## Liver proteome of adult Eurasian common shrews collected in spring (1 to 274 of 1099)

Liver was sampled from adult Eurasian common shrews (Sorex araneus) caught in April, after the animals had overwintered. These small insectivores do not hibernate and sustain a very high metabolic rate year-round. Proteins were identified by shotgun mass spectrometry against the shrew genome annotation, and many entries are predicted gene models without descriptive names.

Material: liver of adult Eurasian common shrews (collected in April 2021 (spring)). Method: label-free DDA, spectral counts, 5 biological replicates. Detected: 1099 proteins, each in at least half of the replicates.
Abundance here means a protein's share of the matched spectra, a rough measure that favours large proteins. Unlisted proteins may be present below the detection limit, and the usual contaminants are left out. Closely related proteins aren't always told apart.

gene_or_accession	protein_name	share (%)	found_in
XP_004601385.2	carbamoyl-phosphate synthase [ammonia], mitochondrial	3.5	5/5
XP_004604280.1		2.9	5/5
XP_004618299.1		2.6	5/5
XP_004601674.1	ATP synthase subunit beta, mitochondrial	1.3	5/5
XP_004617930.2	albumin	0.97	5/5
XP_004606154.1	ATP synthase subunit alpha, mitochondrial	0.94	5/5
XP_004605120.1	apolipoprotein A-I	0.93	5/5
XP_054994773.1	argininosuccinate synthase	0.92	5/5
XP_054979683.1	betaine--homocysteine S-methyltransferase 1	0.87	5/5
XP_054988152.1	endoplasmic reticulum chaperone BiP	0.85	5/5
XP_004609095.1	arginase-1	0.68	5/5
XP_004602362.1	fructose-1,6-bisphosphatase 1	0.65	5/5
XP_054991653.1	argininosuccinate lyase	0.62	5/5
XP_054975194.1	glutamate dehydrogenase 1, mitochondrial	0.6	5/5
XP_004618106.1		0.58	5/5
XP_004604817.1	heat shock cognate 71 kDa protein	0.57	5/5
XP_004601301.1		0.55	5/5
XP_004610510.1	glyceraldehyde-3-phosphate dehydrogenase	0.53	5/5
XP_004607114.1	alpha-enolase	0.53	5/5
XP_004605915.1	glutathione S-transferase A2	0.51	5/5
XP_054997585.1	pyruvate carboxylase, mitochondrial	0.49	5/5
XP_054997469.1	stress-70 protein, mitochondrial	0.48	5/5
XP_004617673.1	fumarylacetoacetase	0.46	5/5
XP_004603876.2		0.43	5/5
XP_004611096.2	4-hydroxyphenylpyruvate dioxygenase	0.43	5/5
XP_004609877.3	alpha-aminoadipic semialdehyde dehydrogenase	0.43	5/5
XP_054984145.1		0.43	5/5
XP_004607947.1	catalase	0.42	5/5
XP_054997835.1		0.4	5/5
XP_004620121.1	glutathione S-transferase Mu 2-like	0.39	5/5
XP_004612975.1	ornithine transcarbamylase, mitochondrial	0.39	5/5
XP_004600328.1		0.39	5/5
XP_055000539.1	polymeric immunoglobulin receptor	0.39	5/5
XP_004616666.2	calreticulin	0.39	5/5
XP_004605961.1		0.38	5/5
XP_004615724.1	ATP synthase subunit d, mitochondrial	0.38	5/5
XP_054986440.1	dihydrolipoyllysine-residue succinyltransferase component of 2-oxoglutarate dehydrogenase complex, mitochondrial	0.36	5/5
XP_054973928.1	endoplasmin	0.36	5/5
XP_054994214.1	60S ribosomal protein L5	0.36	5/5
XP_004612614.1	adenosylhomocysteinase	0.35	5/5
XP_004619363.1		0.35	5/5
XP_004613012.1	aldehyde dehydrogenase 1A1	0.35	5/5
XP_004607487.2	S-adenosylmethionine synthase	0.34	5/5
XP_004605359.1		0.34	5/5
XP_004609672.2	protein disulfide-isomerase A3	0.34	5/5
XP_004611559.1		0.33	5/5
XP_054987010.1	protein disulfide-isomerase	0.32	5/5
XP_004609512.2		0.32	5/5
XP_004618969.1	trifunctional enzyme subunit alpha, mitochondrial	0.32	5/5
XP_004604294.1	cytochrome b5	0.31	5/5
XP_004605045.1	14-3-3 protein epsilon isoform X1	0.31	5/5
XP_004605358.2		0.31	5/5
XP_012791641.1		0.31	5/5
XP_054993131.1	malate dehydrogenase, mitochondrial	0.31	5/5
XP_004608468.2		0.31	5/5
XP_004619073.1	fumarate hydratase, mitochondrial	0.3	5/5
XP_004611814.2	electron transfer flavoprotein subunit alpha, mitochondrial	0.3	5/5
XP_055001774.1		0.3	5/5
XP_004616420.1	aspartate aminotransferase, cytoplasmic	0.3	5/5
XP_054998182.1	cathepsin D	0.29	5/5
XP_054989609.1	cytochrome c oxidase subunit 5A, mitochondrial	0.28	5/5
XP_054974255.1		0.28	5/5
XP_054989574.1	very long-chain specific acyl-CoA dehydrogenase, mitochondrial	0.28	5/5
XP_004612100.1	fatty acid-binding protein, liver	0.28	5/5
XP_004602117.3	alpha-aminoadipic semialdehyde synthase, mitochondrial	0.28	5/5
XP_054998060.1	hydroxyacyl-coenzyme A dehydrogenase, mitochondrial	0.28	5/5
XP_055001755.1	cytochrome c oxidase subunit 4 isoform 1, mitochondrial	0.28	5/5
XP_004618148.2	methanethiol oxidase	0.27	5/5
XP_004611946.2	thioredoxin-dependent peroxide reductase, mitochondrial	0.27	5/5
XP_004619944.1	2-iminobutanoate/2-iminopropanoate deaminase	0.27	5/5
XP_054994670.1	cystathionine gamma-lyase	0.27	5/5
XP_004601789.2		0.27	5/5
XP_004614318.2		0.26	5/5
XP_004605885.1		0.26	5/5
XP_004619876.1	ferritin light chain	0.26	5/5
XP_004604194.1		0.26	5/5
XP_004602370.2	formimidoyltransferase-cyclodeaminase	0.25	5/5
XP_004610598.1		0.25	5/5
XP_004608337.1	calumenin isoform X1	0.25	5/5
XP_004605119.1	apolipoprotein A-IV	0.25	5/5
XP_055003262.1	aldehyde dehydrogenase, mitochondrial	0.25	5/5
XP_004609920.1		0.25	5/5
XP_055003569.1		0.24	5/5
XP_004606954.1		0.24	5/5
XP_004610392.1	acid ceramidase isoform X1	0.24	5/5
XP_004619947.1	cytochrome b-c1 complex subunit 7	0.24	5/5
XP_054996580.1	cytosol aminopeptidase	0.24	5/5
XP_004611358.1		0.24	5/5
XP_004615716.1		0.24	5/5
XP_004618621.2	glutathione S-transferase P	0.23	5/5
XP_054989076.1	inorganic pyrophosphatase isoform X1	0.23	5/5
XP_004612992.1		0.23	5/5
XP_054977905.1		0.23	5/5
XP_054996030.1	sterol carrier protein 2	0.22	5/5
XP_004603396.1	medium-chain specific acyl-CoA dehydrogenase, mitochondrial	0.22	5/5
XP_004603727.2	delta-1-pyrroline-5-carboxylate dehydrogenase, mitochondrial	0.22	5/5
XP_054992638.1	NADP-dependent malic enzyme	0.22	5/5
XP_012790365.2		0.22	5/5
XP_054998317.1	alcohol dehydrogenase E chain	0.22	5/5
XP_004609862.2	peroxisomal multifunctional enzyme type 2	0.22	5/5
XP_004603850.1	urocanate hydratase	0.21	5/5
XP_004609072.1	2-aminomuconic semialdehyde dehydrogenase	0.21	5/5
XP_054989004.1		0.21	5/5
XP_004613624.1		0.21	5/5
XP_004606226.2	fibrinogen gamma chain isoform X2	0.21	5/5
XP_004604782.2	tetratricopeptide repeat protein 36	0.2	5/5
XP_004617853.2	enoyl-CoA hydratase, mitochondrial	0.2	5/5
XP_054983581.1		0.2	5/5
XP_004619937.1	electron transfer flavoprotein subunit beta	0.2	5/5
XP_054997618.1	triosephosphate isomerase	0.2	5/5
XP_004611135.1	cytochrome c oxidase subunit 6A1, mitochondrial	0.2	5/5
XP_054992093.1	aldehyde dehydrogenase X, mitochondrial	0.2	5/5
XP_004607050.2		0.2	5/5
XP_054993220.1		0.2	5/5
XP_054988789.1		0.2	5/5
XP_004606270.2		0.19	5/5
XP_054976042.1		0.19	5/5
XP_054982328.1	complement C3-like	0.19	5/5
XP_054987781.1	alpha-1-antitrypsin	0.19	5/5
XP_004616663.1		0.19	5/5
XP_004614336.1		0.19	5/5
XP_004606749.1	homogentisate 1,2-dioxygenase	0.19	5/5
XP_004604569.2		0.19	5/5
XP_004613271.1	dimethylglycine dehydrogenase, mitochondrial	0.19	5/5
XP_054974456.1		0.19	5/5
XP_004614069.2		0.18	5/5
XP_054995415.1	uricase	0.18	5/5
XP_004605906.1		0.18	5/5
XP_054984766.1		0.18	5/5
XP_054977300.1		0.18	5/5
XP_004609244.1	malate dehydrogenase, cytoplasmic	0.18	5/5
XP_054984316.1	carbonic anhydrase 2	0.18	5/5
ATP5PO	ATP synthase peripheral stalk subunit OSCP, mitochondrial	0.18	5/5
XP_004602419.1	carbonic anhydrase 3	0.18	5/5
XP_004618971.1		0.18	5/5
XP_004617643.2	isocitrate dehydrogenase	0.18	5/5
XP_054986557.1		0.18	5/5
XP_004616875.3	NADH dehydrogenase [ubiquinone] 1 beta subcomplex subunit 7	0.18	5/5
XP_004611117.1	60S ribosomal protein L6	0.18	5/5
XP_004616186.1	3-ketoacyl-CoA thiolase, mitochondrial	0.18	5/5
XP_004606303.2		0.17	5/5
XP_054989286.1	adenosine kinase isoform X1	0.17	5/5
XP_054982197.1		0.17	5/5
XP_054991300.1	protein disulfide-isomerase A4	0.17	5/5
XP_054974942.1		0.17	5/5
XP_055000561.1	annexin A5	0.17	5/5
XP_004622274.2		0.17	5/5
XP_055000643.1	fibrinogen beta chain	0.17	5/5
XP_004615253.2	putative protein-lysine deacylase ABHD14B	0.17	5/5
XP_004608214.1	acyl-CoA-binding protein	0.17	5/5
XP_004619686.1	60S ribosomal protein L4	0.17	5/5
XP_054976501.1	elongation factor 1-beta	0.17	5/5
XP_004604156.2	acyl-coenzyme A synthetase ACSM1, mitochondrial	0.17	5/5
XP_004601688.1	serine hydroxymethyltransferase, mitochondrial	0.16	5/5
XP_004604455.1	enoyl-CoA delta isomerase 1, mitochondrial	0.16	5/5
XP_004601983.2		0.16	5/5
XP_004619485.1	elongation factor 2	0.16	5/5
XP_004600271.1	transitional endoplasmic reticulum ATPase isoform X1	0.16	5/5
XP_054980768.1	fetuin-B-like	0.16	5/5
XP_054978995.1		0.16	5/5
XP_004600685.1	aspartate aminotransferase, mitochondrial	0.16	5/5
XP_004605001.2	complement component 1 Q subcomponent-binding protein, mitochondrial	0.16	5/5
XP_054977055.1		0.16	5/5
XP_004608743.1		0.15	5/5
XP_054983228.1		0.15	5/5
XP_004620094.1	protein S100-A9	0.15	5/5
XP_004604939.1	eukaryotic translation initiation factor 5A-1	0.15	5/5
XP_004616751.1	tropomyosin alpha-1 chain isoform X16	0.15	5/5
XP_054986784.1	pterin-4-alpha-carbinolamine dehydratase	0.15	5/5
XP_004604944.1		0.15	5/5
XP_004613477.2	sarcosine dehydrogenase, mitochondrial	0.15	5/5
XP_004614239.2	putative hydroxypyruvate isomerase	0.15	5/5
XP_004601359.2	NADH-ubiquinone oxidoreductase 75 kDa subunit, mitochondrial	0.15	5/5
XP_004609855.1	sorbitol dehydrogenase isoform X1	0.15	5/5
XP_004608568.2	transcription factor BTF3 isoform X1	0.15	5/5
XP_055001434.1	carcinoembryonic antigen-related cell adhesion molecule 1	0.15	5/5
XP_004604245.1	NADH dehydrogenase [ubiquinone] 1 beta subcomplex subunit 10	0.14	5/5
XP_054975812.1	peroxiredoxin-6	0.14	5/5
XP_004620154.1	ATP synthase F(0) complex subunit B1, mitochondrial	0.14	5/5
XP_004604163.1	cytochrome b-c1 complex subunit 2, mitochondrial	0.14	5/5
XP_054975686.1	spectrin beta chain, non-erythrocytic 1	0.14	5/5
XP_004611255.2	L-serine dehydratase/L-threonine deaminase	0.14	5/5
XP_054993593.1	phosphoglucomutase-1	0.14	5/5
XP_054975488.1	ornithine aminotransferase, mitochondrial	0.14	5/5
XP_055000012.1	serine/threonine-protein phosphatase PP1-alpha catalytic subunit	0.14	5/5
XP_004609879.1	lamin-B1 isoform X2	0.14	5/5
XP_004605078.1		0.14	5/5
XP_004600818.1		0.14	5/5
XP_004605266.1	asialoglycoprotein receptor 1	0.14	5/5
XP_054983224.1		0.14	5/5
XP_054998057.1		0.14	5/5
XP_004617160.1	phenazine biosynthesis-like domain-containing protein	0.14	5/5
XP_054982937.1		0.14	5/5
XP_004600944.1	haptoglobin	0.13	5/5
XP_055003328.1	ATP synthase subunit gamma, mitochondrial isoform X1	0.13	5/5
XP_004606239.1	40S ribosomal protein S3a	0.13	5/5
XP_004601490.2		0.13	5/5
XP_004614519.1	ADP/ATP translocase 2	0.13	5/5
XP_004613554.1	60S ribosomal protein L12	0.13	5/5
XP_004604247.2		0.13	5/5
XP_004605860.2	glycine N-methyltransferase	0.13	5/5
XP_004615327.1	cytochrome b-c1 complex subunit 1, mitochondrial	0.13	5/5
XP_054989035.1	peptidyl-prolyl cis-trans isomerase A	0.13	5/5
XP_004617657.1	40S ribosomal protein S17	0.13	5/5
XP_055001480.1	glycogen debranching enzyme	0.13	5/5
XP_004616411.1	NADH dehydrogenase [ubiquinone] 1 beta subcomplex subunit 8, mitochondrial	0.13	5/5
XP_054975728.1		0.12	5/5
XP_054987105.1		0.12	5/5
XP_054978369.1	protein disulfide-isomerase A6	0.12	5/5
XP_054996333.1	succinate dehydrogenase [ubiquinone] iron-sulfur subunit, mitochondrial	0.12	5/5
XP_004602105.1		0.12	5/5
XP_054979221.1		0.12	5/5
XP_004617727.1	40S ribosomal protein S18	0.12	5/5
XP_054983527.1		0.12	5/5
XP_004614520.2	membrane-associated progesterone receptor component 1	0.12	5/5
XP_054974364.1		0.12	5/5
XP_004619144.1	NADH dehydrogenase [ubiquinone] iron-sulfur protein 3, mitochondrial	0.12	5/5
XP_054991544.1	acyl carrier protein, mitochondrial	0.12	5/5
XP_004618483.1	cofilin-1 isoform X1	0.12	5/5
XP_004621273.1	tripeptidyl-peptidase 1	0.12	5/5
XP_004614820.1	ras-related protein Rab-11B	0.12	5/5
XP_055001356.1		0.12	5/5
XP_004611584.2		0.12	5/5
XP_054975995.1	UTP--glucose-1-phosphate uridylyltransferase isoform X1	0.12	5/5
XP_004609507.1	proteasome activator complex subunit 1	0.12	5/5
XP_004605416.1		0.12	5/5
XP_054980979.1	myosin light polypeptide 6 isoform X1	0.12	5/5
XP_004610991.1	2-Hydroxyacid oxidase 1	0.12	5/5
XP_004615309.2	glutathione peroxidase 1	0.12	5/5
XP_004616660.1	peroxiredoxin-2	0.12	5/5
XP_004601675.1		0.11	5/5
XP_004610535.1	adenosine 5'-monophosphoramidase HINT1	0.11	5/5
XP_004600769.1	glucose-6-phosphate isomerase	0.11	5/5
XP_054988659.1	apolipoprotein A-IV-like	0.11	5/5
XP_054998443.1	peroxiredoxin-5, mitochondrial	0.11	5/5
XP_054976867.1	aldehyde oxidase	0.11	5/5
XP_004614854.1	ATP synthase subunit delta, mitochondrial	0.11	5/5
XP_004620745.1	40S ribosomal protein S3	0.11	5/5
XP_054992500.1		0.11	4/5
XP_054987912.1	voltage-dependent anion-selective channel protein 2	0.11	5/5
XP_004620668.1		0.11	5/5
XP_004617339.2	delta(3,5)-Delta(2,4)-dienoyl-CoA isomerase, mitochondrial	0.11	5/5
XP_004608074.1	UDP-glucose 6-dehydrogenase isoform X2	0.11	5/5
XP_004607492.1	beta-ureidopropionase	0.11	5/5
XP_054974239.1	annexin A2	0.11	5/5
XP_004616102.2		0.11	5/5
XP_054994722.1	UDP-glucuronosyltransferase 2B31-like	0.11	5/5
XP_054991065.1		0.11	5/5
XP_004603082.1	dnaJ homolog subfamily B member 11	0.11	5/5
XP_004620781.2	cytochrome P450 2A13-like	0.11	5/5
XP_004615011.2	lamin-B2	0.11	5/5
XP_054994790.1	cytochrome P450 4A7-like	0.11	5/5
XP_004606423.2	10 kDa heat shock protein, mitochondrial	0.11	5/5
XP_054974339.1	histidine ammonia-lyase	0.11	5/5
XP_054979628.1	hydroxysteroid dehydrogenase-like protein 2	0.11	5/5
XP_054976347.1		0.11	5/5
XP_054992595.1	dolichyl-diphosphooligosaccharide--protein glycosyltransferase subunit 1	0.1	5/5
XP_004621947.1	histone H1.4	0.1	5/5
XP_054990346.1	aminoacylase-1	0.1	5/5
XP_004615386.1	carbonyl reductase	0.1	5/5
XP_004605913.1		0.1	5/5
XP_054981002.1	superoxide dismutase	0.1	5/5
XP_004613077.2		0.1	5/5
XP_004619304.3		0.1	5/5
XP_054989693.1		0.1	5/5
XP_004622769.2		0.1	4/5
XP_054997911.1	prohibitin-2	0.1	5/5
XP_004609276.1	cytochrome c oxidase subunit 5B, mitochondrial isoform X1	0.1	5/5
XP_004620273.1		0.1	5/5
XP_004614868.1	mitochondrial import inner membrane translocase subunit Tim13	0.1	5/5
XP_004603488.1	60S ribosomal protein L11	0.1	5/5
XP_004603094.2	peroxisomal bifunctional enzyme	0.1	5/5
XP_004618686.1		0.1	5/5
XP_055001410.1		0.1	5/5

Carbamoyl-phosphate synthase tops the list, and the other urea cycle enzymes, including ornithine transcarbamylase, rank high. Methionine-cycle enzymes such as betaine–homocysteine S-methyltransferase, adenosylhomocysteinase and S-adenosylmethionine synthase are also abundant, reflecting the liver's role in one-carbon metabolism. Polymeric immunoglobulin receptor, which carries IgA into bile, appears among the more abundant proteins.